# DNA-binding protein (SCO4091) in Streptomyces coelicolor

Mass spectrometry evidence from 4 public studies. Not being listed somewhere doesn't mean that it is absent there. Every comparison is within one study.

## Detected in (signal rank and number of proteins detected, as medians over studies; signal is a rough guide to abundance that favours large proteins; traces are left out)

- cultured cells	no. 300 of 1900 (4 studies, 140 to 470)

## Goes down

- 65 h vs 33 h after inoculation (after vs before phosphate depletion) [mycelium of Streptomyces coelicolor M1152 from batch fermentations]: 2× (n=3)
- strain 9H1A vs wild type [Streptomyces coelicolor colonies grown on SFM agar]: 1.6× (n=3)
- atrA overexpression vs empty vector, both in scbA deletion strain, 27 h [Streptomyces coelicolor A3(2) scbA deletion strains grown on solid 79NG medium]: 1.7× (n=3)